## 5568658 – Uncharacterized protein in Aedes aegypti [Q173U9]

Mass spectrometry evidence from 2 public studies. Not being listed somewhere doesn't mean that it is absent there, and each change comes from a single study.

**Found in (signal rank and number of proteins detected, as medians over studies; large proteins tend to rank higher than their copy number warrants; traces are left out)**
- embryo (Aedes aegypti with Wolbachia pipientis) | no. 640 of 1000 (1 study)
- testis (Aedes aegypti with Wolbachia pipientis) | no. 1300 of 2400 (1 study)
- midgut | no. 1600 of 2900 (1 study)